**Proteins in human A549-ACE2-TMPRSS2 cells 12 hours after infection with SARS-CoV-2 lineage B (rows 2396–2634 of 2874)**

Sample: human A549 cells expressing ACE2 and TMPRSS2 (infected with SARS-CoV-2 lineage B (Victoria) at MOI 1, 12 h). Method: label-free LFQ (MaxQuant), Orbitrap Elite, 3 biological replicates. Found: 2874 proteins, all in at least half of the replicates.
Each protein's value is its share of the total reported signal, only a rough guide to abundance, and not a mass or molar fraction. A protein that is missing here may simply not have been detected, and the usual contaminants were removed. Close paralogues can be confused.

| rank | symbol | protein | abundance (ppm) | detected in |
| --- | --- | --- | --- | --- |
| 2396 | CRIP1 | Cysteine-rich protein 1 | 15 | 2/3 |
| 2397 | RAD23A | UV excision repair protein RAD23 homolog A | 15 | 3/3 |
| 2398 | AAR2 | Protein AAR2 homolog | 15 | 3/3 |
| 2399 | ARIH1 | E3 ubiquitin-protein ligase ARIH1 | 15 | 3/3 |
| 2400 | MRPL18 | Large ribosomal subunit protein uL18m | 15 | 3/3 |
| 2401 | FLAD1 | FAD synthase | 15 | 3/3 |
| 2402 | POLR1E | DNA-directed RNA polymerase I subunit RPA49 | 15 | 3/3 |
| 2403 | COMMD2 | COMM domain-containing protein 2 | 15 | 3/3 |
| 2404 | LAMB1 | Laminin subunit beta-1 | 15 | 3/3 |
| 2405 | KIF4A | Chromosome-associated kinesin KIF4A | 15 | 3/3 |
| 2406 | MRPL14 | Large ribosomal subunit protein uL14m | 15 | 3/3 |
| 2407 | MAN1B1 | Endoplasmic reticulum mannosyl-oligosaccharide 1,2-alpha-mannosidase | 15 | 3/3 |
| 2408 | DDX55 | ATP-dependent RNA helicase DDX55 | 14 | 3/3 |
| 2409 | EXOSC7 | Exosome complex component RRP42 | 14 | 3/3 |
| 2410 | PPP1R14B | Protein phosphatase 1 regulatory subunit 14B | 14 | 2/3 |
| 2411 | CRNKL1 | Crooked neck-like protein 1 | 14 | 3/3 |
| 2412 | MAP7D1 | MAP7 domain-containing protein 1 | 14 | 3/3 |
| 2413 | POLRMT | DNA-directed RNA polymerase, mitochondrial | 14 | 3/3 |
| 2414 | MRPS18A | Large ribosomal subunit protein mL66 | 14 | 3/3 |
| 2415 | RABL6 | Rab-like protein 6 | 14 | 3/3 |
| 2416 | THOC6 | THO complex subunit 6 | 14 | 3/3 |
| 2417 | NPC1 | NPC intracellular cholesterol transporter 1 | 14 | 3/3 |
| 2418 | VPS13C | Intermembrane lipid transfer protein VPS13C | 14 | 3/3 |
| 2419 | DCUN1D1 | DCN1-like protein 1 | 14 | 3/3 |
| 2420 | MRPS11 | Small ribosomal subunit protein uS11m | 14 | 3/3 |
| 2421 | SLC25A12 | Electrogenic aspartate/glutamate antiporter SLC25A12, mitochondrial | 14 | 3/3 |
| 2422 | MRPL46 | Large ribosomal subunit protein mL46 | 14 | 2/3 |
| 2423 | NUDT9 | ADP-ribose pyrophosphatase, mitochondrial | 14 | 3/3 |
| 2424 | PHAX | Phosphorylated adapter RNA export protein | 14 | 3/3 |
| 2425 | MRM3 | rRNA methyltransferase 3, mitochondrial | 14 | 3/3 |
| 2426 | APOO | MICOS complex subunit MIC26 | 14 | 2/3 |
| 2427 | FNBP1L | Formin-binding protein 1-like | 14 | 2/3 |
| 2428 | MRPL11 | Large ribosomal subunit protein uL11m | 14 | 2/3 |
| 2429 | CTPS2 | CTP synthase 2 | 14 | 3/3 |
| 2430 | ARMC1 | Armadillo repeat-containing protein 1 | 14 | 2/3 |
| 2431 | SMPD4 | Sphingomyelin phosphodiesterase 4 | 14 | 3/3 |
| 2432 | RPRD2 | Regulation of nuclear pre-mRNA domain-containing protein 2 | 14 | 3/3 |
| 2433 | HMGB2 | High mobility group protein B2 | 14 | 3/3 |
| 2434 | BPNT1 | 3'(2'),5'-bisphosphate nucleotidase 1 | 14 | 2/3 |
| 2435 | HEATR3 | HEAT repeat-containing protein 3 | 14 | 3/3 |
| 2436 | NUDT1 | Oxidized purine nucleoside triphosphate hydrolase | 14 | 2/3 |
| 2437 | POLR1D | DNA-directed RNA polymerases I and III subunit RPAC2 | 14 | 3/3 |
| 2438 | KIF11 | Kinesin-like protein KIF11 | 14 | 3/3 |
| 2439 | EIF2D | Eukaryotic translation initiation factor 2D | 14 | 3/3 |
| 2440 | NDUFAF4 | NADH dehydrogenase [ubiquinone] 1 alpha subcomplex assembly factor 4 | 14 | 3/3 |
| 2441 | RIDA | 2-iminobutanoate/2-iminopropanoate deaminase | 14 | 3/3 |
| 2442 | H1-5 | Histone H1.5 | 14 | 3/3 |
| 2443 | SNF8 | Vacuolar-sorting protein SNF8 | 14 | 3/3 |
| 2444 | GTF2E2 | Transcription initiation factor IIE subunit beta | 14 | 3/3 |
| 2445 | DIAPH2 | Protein diaphanous homolog 2 | 14 | 2/3 |
| 2446 | KDELR2 | ER lumen protein-retaining receptor 2 | 14 | 2/3 |
| 2447 | GTF3C3 | General transcription factor 3C polypeptide 3 | 14 | 3/3 |
| 2448 | HIP1 | Huntingtin-interacting protein 1 | 14 | 3/3 |
| 2449 | IRGQ | Immunity-related GTPase family Q protein | 14 | 3/3 |
| 2450 | STAU2 | Double-stranded RNA-binding protein Staufen homolog 2 | 14 | 3/3 |
| 2451 | CNOT3 | CCR4-NOT transcription complex subunit 3 | 14 | 2/3 |
| 2452 | BCS1L | Mitochondrial chaperone BCS1 | 14 | 3/3 |
| 2453 | TPBG | Trophoblast glycoprotein | 14 | 3/3 |
| 2454 | SYNM | Synemin | 14 | 3/3 |
| 2455 | KGD4 | Alpha-ketoglutarate dehydrogenase component 4 | 13 | 3/3 |
| 2456 | SPCS2 | Signal peptidase complex subunit 2 | 13 | 2/3 |
| 2457 | EED | Polycomb protein EED | 13 | 3/3 |
| 2458 | UFC1 | Ubiquitin-fold modifier-conjugating enzyme 1 | 13 | 2/3 |
| 2459 | CORO7 | Coronin-7 | 13 | 3/3 |
| 2460 | TFCP2/UBP1 | Alpha-globin transcription factor CP2 | 13 | 3/3 |
| 2461 | CWF19L1 | CWF19-like protein 1 | 13 | 3/3 |
| 2462 | MICU1 | Calcium uptake protein 1, mitochondrial | 13 | 3/3 |
| 2463 | NARS2 | Asparaginyl-tRNA synthetase | 13 | 2/3 |
| 2464 | ERBIN | Erbin | 13 | 3/3 |
| 2465 | OCRL | Inositol polyphosphate 5-phosphatase OCRL | 13 | 3/3 |
| 2466 | TMED2 | Transmembrane emp24 domain-containing protein 2 | 13 | 2/3 |
| 2467 | SF3B4 | Splicing factor 3B subunit 4 | 13 | 2/3 |
| 2468 | WASH3P/WASH2P/WASH6P/… | Putative WAS protein family homolog 3 | 13 | 3/3 |
| 2469 | LIPA | Lysosomal acid lipase/cholesteryl ester hydrolase | 13 | 2/3 |
| 2470 | PIGK | GPI-anchor transamidase | 13 | 3/3 |
| 2471 | DCUN1D5 | DCN1-like protein 5 | 13 | 3/3 |
| 2472 | PLCD3 | 1-phosphatidylinositol 4,5-bisphosphate phosphodiesterase delta-3 | 13 | 3/3 |
| 2473 | TOM1L1 | TOM1-like protein 1 | 13 | 3/3 |
| 2474 | RPA3 | Replication protein A 14 kDa subunit | 13 | 2/3 |
| 2475 | INTS3 | Integrator complex subunit 3 | 13 | 3/3 |
| 2476 | CIAO1 | Probable cytosolic iron-sulfur protein assembly protein CIAO1 | 13 | 3/3 |
| 2477 | MPG | DNA-3-methyladenine glycosylase | 13 | 2/3 |
| 2478 | PAPSS2 | Bifunctional 3'-phosphoadenosine 5'-phosphosulfate synthase 2 | 13 | 3/3 |
| 2479 | NMI | N-myc-interactor | 13 | 3/3 |
| 2480 | AKAP1 | A-kinase anchor protein 1, mitochondrial | 13 | 3/3 |
| 2481 | KNOP1 | Lysine-rich nucleolar protein 1 | 13 | 3/3 |
| 2482 | MRI1 | Methylthioribose-1-phosphate isomerase | 13 | 3/3 |
| 2483 | MRPL53 | Large ribosomal subunit protein mL53 | 13 | 2/3 |
| 2484 | SNRPC | U1 small nuclear ribonucleoprotein C | 13 | 2/3 |
| 2485 | MPZL1 | Myelin protein zero-like protein 1 | 13 | 3/3 |
| 2486 | TRMT1L | tRNA (guanine(27)-N(2))-dimethyltransferase | 13 | 3/3 |
| 2487 | DDX50 | ATP-dependent RNA helicase DDX50 | 13 | 3/3 |
| 2488 | AP2S1 | AP-2 complex subunit sigma | 13 | 3/3 |
| 2489 | EXOSC8 | Exosome complex component RRP43 | 13 | 3/3 |
| 2490 | ANKRD28 | Serine/threonine-protein phosphatase 6 regulatory ankyrin repeat subunit A | 13 | 3/3 |
| 2491 | STAT5B | Signal transducer and activator of transcription 5B | 13 | 3/3 |
| 2492 | MRPL24 | Large ribosomal subunit protein uL24m | 13 | 2/3 |
| 2493 | SLC25A22 | Mitochondrial glutamate carrier 1 | 12 | 3/3 |
| 2494 | DHX33 | ATP-dependent RNA helicase DHX33 | 12 | 3/3 |
| 2495 | YTHDF1 | YTH domain-containing family protein 1 | 12 | 2/3 |
| 2496 | LTV1 | Protein LTV1 homolog | 12 | 3/3 |
| 2497 | SMCHD1 | Structural maintenance of chromosomes flexible hinge domain-containing protein 1 | 12 | 3/3 |
| 2498 | ERMP1 | Endoplasmic reticulum metallopeptidase 1 | 12 | 2/3 |
| 2499 | GADD45GIP1 | Large ribosomal subunit protein mL64 | 12 | 3/3 |
| 2500 | MRPL20 | Large ribosomal subunit protein bL20m | 12 | 3/3 |
| 2501 | UBE2E3 | Ubiquitin-conjugating enzyme E2 E3 | 12 | 2/3 |
| 2502 | WDR46 | WD repeat-containing protein 46 | 12 | 3/3 |
| 2503 | TBL1XR1 | F-box-like/WD repeat-containing protein TBL1XR1 | 12 | 3/3 |
| 2504 | SLC44A1 | Choline transporter-like protein 1 | 12 | 3/3 |
| 2505 | GOSR2 | Golgi SNAP receptor complex member 2 | 12 | 3/3 |
| 2506 | MLH1 | DNA mismatch repair protein Mlh1 | 12 | 3/3 |
| 2507 | CDCP1 | CUB domain-containing protein 1 | 12 | 3/3 |
| 2508 | TAOK3 | Serine/threonine-protein kinase TAO3 | 12 | 3/3 |
| 2509 | RCOR1 | REST corepressor 1 | 12 | 3/3 |
| 2510 | THEM6 | Protein THEM6 | 12 | 2/3 |
| 2511 | PSMB8 | Proteasome subunit beta type-8 | 12 | 2/3 |
| 2512 | USP24 | Ubiquitin carboxyl-terminal hydrolase 24 | 12 | 3/3 |
| 2513 | PIP4K2A/PIP4K2B | Phosphatidylinositol 5-phosphate 4-kinase type-2 alpha | 12 | 3/3 |
| 2514 | PTGR2 | Prostaglandin reductase 2 | 12 | 3/3 |
| 2515 | GOLGA5 | Golgin subfamily A member 5 | 12 | 3/3 |
| 2516 | PPP1R11 | E3 ubiquitin-protein ligase PPP1R11 | 12 | 3/3 |
| 2517 | CDK5 | Cyclin-dependent kinase 5 | 12 | 3/3 |
| 2518 | ARID1A | AT-rich interactive domain-containing protein 1A | 12 | 3/3 |
| 2519 | TMX3 | Protein disulfide-isomerase TMX3 | 12 | 3/3 |
| 2520 | HEATR6 | HEAT repeat-containing protein 6 | 12 | 3/3 |
| 2521 | SPAG7 | Sperm-associated antigen 7 | 12 | 3/3 |
| 2522 | MYD88 | Myeloid differentiation primary response protein MyD88 | 12 | 3/3 |
| 2523 | FHL1 | Four and a half LIM domains protein 1 | 12 | 2/3 |
| 2524 | ZC3HAV1L | Zinc finger CCCH-type antiviral protein 1-like | 12 | 3/3 |
| 2525 | FAM107B | Protein FAM107B | 12 | 3/3 |
| 2526 | APPL1 | DCC-interacting protein 13-alpha | 12 | 3/3 |
| 2527 | NDUFAF2 | NADH dehydrogenase [ubiquinone] 1 alpha subcomplex assembly factor 2 | 12 | 3/3 |
| 2528 | BABAM2 | BRISC and BRCA1-A complex member 2 | 12 | 2/3 |
| 2529 | RFC1 | Replication factor C subunit 1 | 12 | 3/3 |
| 2530 | CLASP2 | CLIP-associating protein 2 | 12 | 3/3 |
| 2531 | MRM1 | rRNA methyltransferase 1, mitochondrial | 12 | 3/3 |
| 2532 | NUP35 | Nucleoporin NUP35 | 12 | 2/3 |
| 2533 | SCO1 | Protein SCO1 homolog, mitochondrial | 12 | 3/3 |
| 2534 | BICD2 | Protein bicaudal D homolog 2 | 11 | 3/3 |
| 2535 | UBE2G1 | Ubiquitin-conjugating enzyme E2 G1 | 11 | 3/3 |
| 2536 | SETD7 | Histone-lysine N-methyltransferase SETD7 | 11 | 3/3 |
| 2537 | NRCAM | Neuronal cell adhesion molecule | 11 | 3/3 |
| 2538 | CHMP6 | Charged multivesicular body protein 6 | 11 | 3/3 |
| 2539 | IREB2 | Iron-responsive element-binding protein 2 | 11 | 3/3 |
| 2540 | UTP6 | U3 small nucleolar RNA-associated protein 6 homolog | 11 | 3/3 |
| 2541 | NELFCD | Negative elongation factor C/D | 11 | 3/3 |
| 2542 | PDLIM2 | PDZ and LIM domain protein 2 | 11 | 3/3 |
| 2543 | IRF3 | Interferon regulatory factor 3 | 11 | 3/3 |
| 2544 | TRMT61A | tRNA (adenine(58)-N(1))-methyltransferase catalytic subunit TRMT61A | 11 | 3/3 |
| 2545 | SH3GLB1 | Endophilin-B1 | 11 | 3/3 |
| 2546 | MTA1 | Metastasis-associated protein MTA1 | 11 | 2/3 |
| 2547 | SNAP29 | Synaptosomal-associated protein 29 | 11 | 3/3 |
| 2548 | ATG5 | Autophagy protein 5 | 11 | 2/3 |
| 2549 | STK10 | Serine/threonine-protein kinase 10 | 11 | 3/3 |
| 2550 | STX7 | Syntaxin-7 | 11 | 3/3 |
| 2551 | PEF1 | Peflin | 11 | 2/3 |
| 2552 | RBM15 | RNA-binding protein 15 | 11 | 2/3 |
| 2553 | EHBP1 | EH domain-binding protein 1 | 11 | 3/3 |
| 2554 | RIF1 | Telomere-associated protein RIF1 | 11 | 3/3 |
| 2555 | QKI | KH domain-containing RNA-binding protein QKI | 11 | 2/3 |
| 2556 | LNPEP | Leucyl-cystinyl aminopeptidase | 11 | 3/3 |
| 2557 | NUDCD3 | NudC domain-containing protein 3 | 11 | 3/3 |
| 2558 | PUM1 | Pumilio homolog 1 | 11 | 3/3 |
| 2559 | MRPL27 | Large ribosomal subunit protein bL27m | 11 | 2/3 |
| 2560 | NSA2 | Ribosome biogenesis protein NSA2 homolog | 11 | 2/3 |
| 2561 | KIF21A | Kinesin-like protein KIF21A | 11 | 3/3 |
| 2562 | TRMT5 | tRNA (guanine(37)-N(1))-methyltransferase | 11 | 3/3 |
| 2563 | PPT1 | Palmitoyl-protein thioesterase 1 | 11 | 3/3 |
| 2564 | MAP7 | Ensconsin | 11 | 3/3 |
| 2565 | PLGRKT | Plasminogen receptor (KT) | 11 | 3/3 |
| 2566 | MRPL41 | Large ribosomal subunit protein mL41 | 11 | 2/3 |
| 2567 | TACC3 | Transforming acidic coiled-coil-containing protein 3 | 11 | 3/3 |
| 2568 | CD2BP2 | CD2 antigen cytoplasmic tail-binding protein 2 | 11 | 3/3 |
| 2569 | FKBP10 | Peptidyl-prolyl cis-trans isomerase FKBP10 | 11 | 2/3 |
| 2570 | LSM14A | Protein LSM14 homolog A | 11 | 3/3 |
| 2571 | PTRHD1 | Putative peptidyl-tRNA hydrolase PTRHD1 | 11 | 3/3 |
| 2572 | CHRAC1 | Chromatin accessibility complex protein 1 | 11 | 3/3 |
| 2573 | KANK2 | KN motif and ankyrin repeat domain-containing protein 2 | 11 | 3/3 |
| 2574 | AGL | Glycogen debranching enzyme | 11 | 3/3 |
| 2575 | GNPAT | Dihydroxyacetone phosphate acyltransferase | 11 | 3/3 |
| 2576 | MARCHF5 | E3 ubiquitin-protein ligase MARCHF5 | 11 | 2/3 |
| 2577 | SDSL | Serine dehydratase-like | 11 | 2/3 |
| 2578 | MPHOSPH6 | M-phase phosphoprotein 6 | 11 | 3/3 |
| 2579 | PPP1R18 | Phostensin | 11 | 3/3 |
| 2580 | USP47 | Ubiquitin carboxyl-terminal hydrolase 47 | 11 | 2/3 |
| 2581 | CAP2 | Adenylyl cyclase-associated protein 2 | 10 | 3/3 |
| 2582 | CDC23 | Cell division cycle protein 23 homolog | 10 | 3/3 |
| 2583 | CHID1 | Chitinase domain-containing protein 1 | 10 | 3/3 |
| 2584 | ADNP | Activity-dependent neuroprotector homeobox protein | 10 | 3/3 |
| 2585 | WNK1 | Serine/threonine-protein kinase WNK1 | 10 | 3/3 |
| 2586 | GALNT7 | N-acetylgalactosaminyltransferase 7 | 10 | 2/3 |
| 2587 | PKN1 | Serine/threonine-protein kinase N1 | 10 | 2/3 |
| 2588 | QSOX2 | Sulfhydryl oxidase 2 | 10 | 2/3 |
| 2589 | STXBP2 | Syntaxin-binding protein 2 | 10 | 3/3 |
| 2590 | NUDCD2 | NudC domain-containing protein 2 | 10 | 3/3 |
| 2591 | SPINT2 | Kunitz-type protease inhibitor 2 | 10 | 3/3 |
| 2592 | POLD3 | DNA polymerase delta subunit 3 | 10 | 3/3 |
| 2593 | PIK3R4 | Phosphoinositide 3-kinase regulatory subunit 4 | 10 | 3/3 |
| 2594 | PLK1 | Serine/threonine-protein kinase PLK1 | 10 | 3/3 |
| 2595 | MICAL2 | [F-actin]-monooxygenase MICAL2 | 10 | 3/3 |
| 2596 | CUSTOS | Protein CUSTOS | 10 | 3/3 |
| 2597 | EPS15L1 | Epidermal growth factor receptor substrate 15-like 1 | 10 | 2/3 |
| 2598 | CETN2 | Centrin-2 | 10 | 3/3 |
| 2599 | AFG2A | ATPase family gene 2 protein homolog A | 10 | 3/3 |
| 2600 | ZFPL1 | Zinc finger protein-like 1 | 10 | 3/3 |
| 2601 | TSPAN15 | Tetraspanin-15 | 10 | 2/3 |
| 2602 | COQ9 | Ubiquinone biosynthesis protein COQ9, mitochondrial | 10 | 3/3 |
| 2603 | LDAH | Lipid droplet-associated hydrolase | 10 | 3/3 |
| 2604 | LIMD1 | LIM domain-containing protein 1 | 10 | 3/3 |
| 2605 | URB1 | Nucleolar pre-ribosomal-associated protein 1 | 10 | 3/3 |
| 2606 | HKDC1 | Hexokinase HKDC1 | 10 | 3/3 |
| 2607 | FAM91A1 | Protein FAM91A1 | 10 | 2/3 |
| 2608 | CCDC97 | Coiled-coil domain-containing protein 97 | 9.9 | 3/3 |
| 2609 | RBM26 | RNA-binding protein 26 | 9.9 | 3/3 |
| 2610 | BAZ1A | Bromodomain adjacent to zinc finger domain protein 1A | 9.9 | 3/3 |
| 2611 | CSNK1D/CSNK1E | Casein kinase I isoform delta | 9.9 | 3/3 |
| 2612 | ASPSCR1 | Tether containing UBX domain for GLUT4 | 9.9 | 2/3 |
| 2613 | TMTC3 | Protein O-mannosyl-transferase TMTC3 | 9.9 | 3/3 |
| 2614 | SLC12A7 | Solute carrier family 12 member 7 | 9.9 | 3/3 |
| 2615 | PPM1A | Protein phosphatase 1A | 9.9 | 2/3 |
| 2616 | RBPMS | RNA-binding protein with multiple splicing | 9.9 | 3/3 |
| 2617 | SMG8 | Nonsense-mediated mRNA decay factor SMG8 | 9.8 | 3/3 |
| 2618 | LUC7L | Putative RNA-binding protein Luc7-like 1 | 9.8 | 3/3 |
| 2619 | NT5C3A | Cytosolic 5'-nucleotidase 3A | 9.8 | 2/3 |
| 2620 | POLA1 | DNA polymerase alpha catalytic subunit | 9.8 | 2/3 |
| 2621 | TERF2IP | Telomeric repeat-binding factor 2-interacting protein 1 | 9.7 | 3/3 |
| 2622 | PIGS | GPI-anchor transamidase component PIGS | 9.7 | 3/3 |
| 2623 | ARIH2 | E3 ubiquitin-protein ligase ARIH2 | 9.7 | 3/3 |
| 2624 | CDK9 | Cyclin-dependent kinase 9 | 9.7 | 2/3 |
| 2625 | VCPIP1 | Deubiquitinating protein VCPIP1 | 9.7 | 3/3 |
| 2626 | UROD | Uroporphyrinogen decarboxylase | 9.7 | 2/3 |
| 2627 | AP3S1 | AP-3 complex subunit sigma-1 | 9.7 | 3/3 |
| 2628 | L2HGDH | L-2-hydroxyglutarate dehydrogenase, mitochondrial | 9.7 | 3/3 |
| 2629 | REXO4 | RNA exonuclease 4 | 9.6 | 3/3 |
| 2630 | NXN | Nucleoredoxin | 9.6 | 3/3 |
| 2631 | STAT6 | Signal transducer and activator of transcription 6 | 9.6 | 2/3 |
| 2632 | S100A16 | Protein S100-A16 | 9.6 | 2/3 |
| 2633 | NHERF2 | Na(+)/H(+) exchange regulatory cofactor NHE-RF2 | 9.6 | 2/3 |
| 2634 | ANKHD1 | Ankyrin repeat and KH domain-containing protein 1 | 9.5 | 3/3 |